**PPP1R12C – Protein phosphatase 1 regulatory subunit 12C in Homo sapiens [Q9BZL4] (entries 1 to 248 of 497)**

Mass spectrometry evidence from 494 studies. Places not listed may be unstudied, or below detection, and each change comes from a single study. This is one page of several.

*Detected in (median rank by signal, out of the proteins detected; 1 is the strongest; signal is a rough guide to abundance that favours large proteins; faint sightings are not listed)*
• NBL-S cells | rank 210 of 3900 (1 study)
• T-REx-293 cells | rank 460 of 8900 (1 study)
• colon submucosa/wall | rank 420 of 3000 (1 study)
• right atrium | rank 880 of 5200 (2 studies, 620 to 1100)
• left ventricle | rank 1000 of 5000 (5 studies, 700 to 1500)
• tumor | rank 1200 of 6200 (1 study)
• left atrium | rank 1100 of 5300 (1 study)
• left ventricle myocardium | rank 840 of 2800 (1 study)
• heart left ventricle | rank 1100 of 4300 (4 studies, 760 to 1400)
• interventricular septum | rank 1300 of 5400 (1 study)
• ARPE-19 cells | rank 1600 of 8300 (1 study)
• HFFF2 cells | rank 1400 of 6700 (1 study)
• kidney tubules | rank 1300 of 5000 (1 study)
• synovial fibroblasts | rank 1200 of 4100 (2 studies, 650 to 1700)
• heart | rank 1100 of 3500 (4 studies, 990 to 1200)
• glomerulus | rank 820 of 1900 (1 study)
• MRC-5 cells | rank 1500 of 5900 (1 study)
• left atrial appendage | rank 950 of 2200 (1 study)
• intestine | rank 1000 of 2600 (1 study)
• pancreatic neuroendocrine neoplasm | rank 1700 of 7000 (1 study)
• MRC-5 cells (Homo sapiens with Simian adenovirus Y25 with Severe acute respiratory syndrome coronavirus 2) | rank 1600 of 5900 (1 study)
• hepatic stellate cells | rank 1800 of 6400 (1 study)
• synovial membrane | rank 1800 of 7000 (1 study)
• valve interstitial cells | rank 1900 of 7600 (1 study)
• foreskin fibroblasts | rank 1600 of 4900 (2 studies, 840 to 2300)
• pleura | rank 1700 of 5500 (1 study)
• pericytes (Homo sapiens with Severe acute respiratory syndrome coronavirus 2) | rank 1900 of 6500 (1 study)
• blood platelets | rank 1400 of 3700 (2 studies, 1300 to 1500)
• urinary bladder | rank 1600 of 4600 (1 study)
• head and neck squamous cell carcinoma tumor | rank 2300 of 9200 (1 study)
• mesangial cells | rank 2000 of 6800 (1 study)
• kidney tubular epithelial cells | rank 2300 of 9200 (1 study)
• RCC4 cells | rank 2000 of 6300 (1 study)
• platelets | rank 1500 of 3500 (3 studies, 1200 to 1700)
• carotid atherosclerotic plaque | rank 1700 of 4400 (1 study)
• dermal microvascular endothelial cells | rank 2000 of 6500 (1 study)
• pericytes (Homo sapiens with Human immunodeficiency virus 1 with Severe acute respiratory syndrome coronavirus 2) | rank 2000 of 6500 (1 study)
• HFFF-TERT fibroblasts (Homo sapiens with human cytomegalovirus) | rank 2200 of 7300 (1 study)
• myocardium | rank 1400 of 2800 (1 study)
• prefrontal cortex | rank 2400 of 8500 (1 study)
• choroid plexus organoids | rank 2100 of 6300 (1 study)
• MD55A3 cells | rank 2300 of 7700 (1 study)
• astrocytes (Homo sapiens with Severe acute respiratory syndrome coronavirus 2) | rank 2000 of 5600 (1 study)
• osteoblasts | rank 2200 of 7100 (1 study)
• fibroblasts | rank 2300 of 7300 (3 studies, 1700 to 5000)
• fibroblasts (Homo sapiens with Murine respirovirus) | rank 2300 of 7300 (1 study)
• renal proximal tubular epithelial cells | rank 2300 of 7500 (1 study)
• femoral artery | rank 1600 of 3600 (1 study)
• Purkinje cells | rank 1600 of 3400 (1 study)
• BT-20 cells | rank 2500 of 8100 (1 study)
• renal proximal tubular epithelial cells (Homo sapiens with BK polyomavirus) | rank 2400 of 7500 (1 study)
• kidney tubulointerstitium | rank 2300 of 6800 (1 study)
• lentoid bodies | rank 2600 of 8700 (1 study)
• bone marrow mesenchymal stem cells | rank 2400 of 7100 (1 study)
• dental pulp stem cells | rank 1900 of 4400 (1 study)
• DKFZ-BT40 cells | rank 2200 of 5600 (1 study)
• skull bone marrow | rank 1900 of 4300 (1 study)
• fibroblastic foci | rank 1500 of 2700 (1 study)
• liver sinusoidal endothelial cells | rank 2400 of 6800 (1 study)
• astrocytes | rank 2200 of 5600 (1 study)
• SK-MEL-28 cells | rank 3000 of 11000 (1 study)
• astrocytes (Homo sapiens with Human immunodeficiency virus 1 with Severe acute respiratory syndrome coronavirus 2) | rank 2200 of 5600 (1 study)
• fibroblasts (Homo sapiens with Human betaherpesvirus 5) | rank 2400 of 6900 (1 study)
• kidney cortex | rank 2300 of 6200 (1 study)
• skeletal muscle myotubes | rank 1700 of 3400 (2 studies, 1700 to 1800)
• coronary artery smooth muscle cells | rank 1800 of 3600 (2 studies, 1700 to 1900)
• entorhinal cortex | rank 2100 of 4800 (1 study)
• mesenchymal stem cells | rank 2500 of 6900 (2 studies, 2400 to 2700)
• pericytes | rank 2500 of 6500 (1 study)
• blood outgrowth endothelial cells | rank 2800 of 8300 (1 study)
• dermal fibroblasts | rank 2300 of 5700 (6 studies, 400 to 3800)
• right atrial appendage | rank 1900 of 3900 (1 study)
• HFFF-TERT fibroblasts (Homo sapiens with Human betaherpesvirus 5) | rank 2600 of 7000 (2 studies, 2500 to 2700)
• hTERT RPE-1 cells | rank 2800 of 7800 (2 studies, 2000 to 3500)
• spleen | rank 1800 of 3200 (1 study)
• monocytes | rank 1800 of 3400 (2 studies)
• LM2 cells | rank 2700 of 7400 (1 study)
• DKFZ-BT66 cells | rank 2400 of 5700 (1 study)
• nasal mucosa | rank 2000 of 4000 (1 study)
• internal thoracic artery endothelial cells | rank 1700 of 3000 (1 study)
• HFFF-TERT fibroblasts | rank 2600 of 6900 (2 studies, 2000 to 3300)
• colon | rank 2200 of 4600 (4 studies, 1200 to 2900)
• bone marrow mesenchymal stromal cells | rank 2200 of 4800 (2 studies, 1900 to 2600)
• 1BR3-hTERT cells | rank 2700 of 7400 (1 study)
• pancreatic cancer cell lines | rank 1900 of 3500 (1 study)
• cardiac endothelial cells | rank 3000 of 8400 (1 study)
• A549 cells (Homo sapiens with Simian adenovirus Y25 with Severe acute respiratory syndrome coronavirus 2) | rank 2600 of 6400 (1 study)
• meninges | rank 1800 of 3100 (1 study)
• thoracic aorta | rank 2700 of 6800 (1 study)
• glioblastoma cells | rank 2800 of 7200 (3 studies, 2200 to 2900)
• adrenal gland | rank 2700 of 6900 (2 studies, 2600 to 2900)
• Kasumi-1 cells | rank 2100 of 4200 (1 study)
• colon organoids | rank 2700 of 6800 (1 study)
• endothelial colony forming cells | rank 3000 of 8300 (1 study)
• OCI-Ly1 cells | rank 3000 of 7900 (1 study)
• aortic smooth muscle cells | rank 2400 of 5300 (1 study)
• cerebral organoids | rank 2700 of 6800 (3 studies, 2700 to 5300)
• stem cell-derived islets | rank 2300 of 4700 (1 study)
• substantia nigra | rank 2400 of 5200 (1 study)
• U-87 MG cells | rank 3000 of 7900 (2 studies, 2600 to 3300)
• skin fibroblasts | rank 2300 of 4900 (4 studies, 1300 to 3800)
• dermal lymphatic endothelial cells | rank 2300 of 4600 (1 study)
• KBM-7 cells | rank 2900 of 7500 (1 study)
• giant cell tumor of bone cells | rank 2800 of 7000 (1 study)
• hippocampus | rank 2300 of 4500 (2 studies, 2000 to 2600)
• cancer-associated fibroblasts | rank 2800 of 6700 (2 studies, 2400 to 3100)
• peripheral blood mononuclear cells | rank 2600 of 6100 (4 studies, 2200 to 3200)
• iPSC-derived neural cells | rank 3100 of 8300 (1 study)
• GSC456 glioblastoma stem cells | rank 2800 of 7000 (1 study)
• aortic endothelial cells | rank 2700 of 6100 (2 studies, 1900 to 3400)
• urothelial cells | rank 3000 of 7500 (1 study)
• HFFF2 cells (Homo sapiens with Human betaherpesvirus 5) | rank 2800 of 6800 (1 study)
• lung tumor | rank 2800 of 6600 (3 studies, 2100 to 3000)
• iPSC-derived retinal pigment epithelium | rank 3000 of 7600 (1 study)
• liver endothelial cells | rank 3100 of 8400 (1 study)
• HFFF-TERT fibroblasts (Homo sapiens with Vaccinia virus) | rank 2900 of 6900 (2 studies, 2100 to 3600)
• cardiac organoids | rank 2500 of 5200 (2 studies, 1300 to 3700)
• TIG-3 cells | rank 2800 of 6700 (1 study)
• microglia | rank 2900 of 7200 (1 study)
• HUVEC | rank 3200 of 8500 (3 studies, 2700 to 4200)
• pelvis bone marrow | rank 2600 of 5500 (1 study)
• epithelium overlying fibroblastic foci | rank 1800 of 2500 (1 study)
• kidney endothelial cells | rank 3200 of 8500 (1 study)
• urothelial cells (Homo sapiens with BK polyomavirus) | rank 3100 of 7500 (1 study)
• retinal pigment epithelium | rank 3000 of 7100 (1 study)
• A549-ACE2 cells (Homo sapiens with Severe acute respiratory syndrome coronavirus 2) | rank 2800 of 6000 (2 studies, 1800 to 3700)
• lung endothelial cells | rank 3300 of 8500 (1 study)
• RPTEC/TERT1 cells | rank 2300 of 4000 (1 study)
• BJ-5ta cells | rank 2900 of 6400 (1 study)
• skull | rank 2100 of 3300 (1 study)
• A549 cells (Homo sapiens with Influenza A virus) | rank 3300 of 8600 (3 studies, 2800 to 4100)
• HFF-1 cells (Homo sapiens with Monkeypox virus) | rank 2000 of 3000 (1 study)
• A549-ACE2 cells | rank 2800 of 6000 (2 studies, 1900 to 3700)
• LX-2 cells | rank 3100 of 7300 (2 studies, 2000 to 4100)
• pancreatic tumor | rank 3300 of 8200 (2 studies, 3200 to 3300)
• lung | rank 2800 of 5800 (3 studies, 1800 to 3300)
• cholangiocytes | rank 3100 of 7500 (1 study)
• iris | rank 1900 of 2800 (1 study)
• Burkitt lymphoma tumor | rank 2500 of 4900 (1 study)
• metastatic pancreatic ductal adenocarcinoma tumor | rank 3000 of 7000 (1 study)
• colon mucosa | rank 2400 of 4200 (3 studies, 2000 to 2900)
• luminal progenitor cells | rank 2800 of 5800 (1 study)
• iPSC-derived neuronal cells | rank 3200 of 7600 (1 study)
• PC-3 cells | rank 3200 of 7500 (5 studies, 2800 to 4900)
• pancreatic stroma | rank 2700 of 5300 (1 study)
• embryoid bodies | rank 3100 of 7200 (1 study)
• myoblasts | rank 2200 of 3400 (1 study)
• endothelial cells | rank 2400 of 4300 (1 study)
• GAMG cells | rank 3200 of 7400 (1 study)
• brown adipocytes | rank 2100 of 3100 (1 study)
• breast tumor | rank 2800 of 5800 (2 studies, 2800 to 2900)
• myoblasts (Homo sapiens with Zika virus) | rank 2100 of 3300 (1 study)
• coronary artery endothelial cells | rank 2600 of 4700 (3 studies, 1500 to 3100)
• JJN-3 cells | rank 3500 of 8400 (1 study)
• RC-K8 cells | rank 3300 of 7800 (1 study)
• A549-hACE2 cells | rank 3100 of 6700 (1 study)
• MDA-MB-468 cells | rank 3100 of 6700 (3 studies, 2500 to 3500)
• neutrophils | rank 2700 of 5000 (1 study)
• Tig120 fibroblasts | rank 2200 of 3500 (1 study)
• A549-hACE2 cells (Homo sapiens with Severe acute respiratory syndrome coronavirus 2) | rank 3100 of 6700 (1 study)
• pancreatic islets | rank 2600 of 4700 (3 studies, 2200 to 2900)
• jejunal mucosa | rank 3100 of 6400 (1 study)
• tonsil | rank 2700 of 5000 (1 study)
• epidermis of skin equivalent | rank 2300 of 3700 (1 study)
• VCaP cells | rank 3200 of 7100 (1 study)
• skin-derived mast cells | rank 2500 of 4100 (1 study)
• BeWo b30 cells | rank 2200 of 3300 (1 study)
• melanoma | rank 3300 of 7400 (2 studies, 3200 to 3400)
• SK-OV-3 cells | rank 2600 of 4400 (2 studies, 2000 to 3100)
• NB1 cells | rank 3200 of 6700 (1 study)
• THP-1 cells | rank 3100 of 6200 (3 studies, 470 to 4200)
• iPSC-derived astrocytes (Homo sapiens with JC polyomavirus) | rank 3400 of 7600 (1 study)
• umbilical vein endothelial cells | rank 3000 of 5900 (3 studies, 2900 to 4200)
• brain microvascular endothelial cells | rank 2800 of 4900 (5 studies, 2500 to 2900)
• soleus muscle | rank 3000 of 5800 (1 study)
• hepatocytes | rank 2900 of 5200 (1 study)
• blood neutrophils | rank 2600 of 4300 (4 studies, 1500 to 2800)
• pheochromocytoma cells | rank 2400 of 3600 (1 study)
• osteosarcoma cells | rank 3400 of 7100 (1 study)
• monocyte-derived macrophages | rank 3100 of 5800 (3 studies, 3000 to 3200)
• cardiac fibroblasts | rank 2500 of 3900 (1 study)
• granulosa cells | rank 2900 of 5200 (2 studies)
• A549 cells | rank 3500 of 7400 (14 studies, middle half 2700 to 3800)
• midbrain organoids | rank 3200 of 6300 (1 study)
• MDA-MB-231 cells | rank 3100 of 5900 (13 studies, middle half 2600 to 3900)
• Hs 578T cells | rank 3100 of 5600 (2 studies, 2900 to 3200)
• paraganglioma | rank 2400 of 3500 (1 study)
• KM12 cells | rank 3400 of 6700 (1 study)
• brain endothelial cells | rank 3800 of 8500 (1 study)
• TEX cells | rank 3400 of 6800 (1 study)
• vertebra bone marrow | rank 3000 of 5400 (1 study)
• HFF-1 cells | rank 3000 of 5400 (3 studies, 1900 to 4000)
• Ramos cells | rank 3400 of 6600 (3 studies, 3100 to 4000)
• CD34+ hematopoietic stem/progenitor cells | rank 3500 of 7000 (1 study)
• HFF-1 cells (Homo sapiens with Human betaherpesvirus 5) | rank 3000 of 5100 (1 study)
• exocrine pancreas | rank 3500 of 6700 (1 study)
• skin | rank 2800 of 4300 (2 studies, 2100 to 3500)
• MEG-01 cells | rank 3600 of 7300 (2 studies, 3000 to 4200)
• aortic valve | rank 2600 of 3800 (1 study)
• jejunal enterocytes | rank 3300 of 6200 (1 study)
• cultured adipocytes | rank 3300 of 6000 (1 study)
• A549 cells (Homo sapiens with Influenza B virus) | rank 3100 of 5300 (1 study)
• MAST109 cells | rank 4000 of 8700 (1 study)
• U251 cells | rank 3200 of 5400 (3 studies, 2200 to 4400)
• 22Rv1 cells | rank 3400 of 6100 (2 studies, 3300 to 3400)
• HL-60 cells | rank 2600 of 3800 (1 study)
• iPSC-derived cardiomyocytes | rank 3400 of 6400 (4 studies, 2100 to 4600)
• hESC-derived organoids | rank 3700 of 7200 (1 study)
• gingival fibroblasts (Homo sapiens with Human alphaherpesvirus 1) | rank 3100 of 5200 (1 study)
• keratinocytes | rank 2900 of 4400 (2 studies, 2500 to 3300)
• naive T cells | rank 3200 of 5400 (1 study)
• induced pluripotent stem cells | rank 3900 of 8000 (4 studies, 3300 to 6500)
• A-498 cells | rank 3800 of 7400 (1 study)
• THP-1 macrophages | rank 3300 of 5500 (3 studies, 2500 to 3400)
• articular chondrocytes | rank 3700 of 7200 (1 study)
• Huh7 cells | rank 4200 of 9000 (4 studies, 4000 to 4900)
• brain organoids (Homo sapiens with Oropouche virus) | rank 3200 of 5200 (1 study)
• iPSC-derived cardiac cells | rank 3700 of 6800 (1 study)
• memory T cells | rank 3300 of 5500 (1 study)
• KCNR cells | rank 4200 of 8700 (1 study)
• SUM159PT cells | rank 3800 of 7200 (1 study)
• DAOY cells | rank 3800 of 7000 (1 study)
• Flp-In T-REx 293 cells | rank 4100 of 8300 (1 study)
• Mast97 cells | rank 4200 of 8700 (1 study)
• Ewing sarcoma cells | rank 3800 of 7300 (1 study)
• medulloblastoma | rank 4000 of 7700 (2 studies, 3000 to 4900)
• iPSC-derived astrocytes | rank 3700 of 6800 (4 studies, 3100 to 4300)
• T47D cells | rank 3100 of 4800 (1 study)
• NCI-H929 cells | rank 4200 of 8500 (1 study)
• exocrine pancreas parenchyma | rank 3500 of 5900 (1 study)
• LS180 cells | rank 4800 of 11000 (1 study)
• T cells | rank 3200 of 4900 (2 studies, 2700 to 3700)
• jejunal enteroids | rank 3800 of 6700 (1 study)
• HT-1080 cells | rank 4200 of 8500 (2 studies, 4000 to 4500)
• A375 cells | rank 4100 of 8000 (4 studies, 3400 to 5300)
• MM.1S cells | rank 3600 of 6100 (4 studies, 1500 to 3700)
• kidney | rank 3400 of 5400 (2 studies, 2700 to 4100)
• brain | rank 3500 of 5700 (2 studies, 3300 to 3600)
• proximal tubular epithelial cells | rank 3700 of 6400 (1 study)
• HEK293 cells | rank 4100 of 7800 (12 studies, middle half 3600 to 4500)
• U937 cells | rank 3800 of 6800 (2 studies)
• fibroblasts (Homo sapiens with human cytomegalovirus) | rank 3800 of 6600 (1 study)
• bronchial epithelial cells (Homo sapiens with Severe acute respiratory syndrome coronavirus 2) | rank 3400 of 5400 (1 study)
• K562 cells | rank 3900 of 7100 (5 studies, 2900 to 5100)
• liver | rank 3800 of 6500 (4 studies, 3300 to 4700)
• RKO cells | rank 4000 of 7100 (4 studies, 3400 to 4600)
• cerebral cortex | rank 3500 of 5500 (2 studies, 3300 to 3700)
• bone marrow plasma cells | rank 3600 of 5900 (1 study)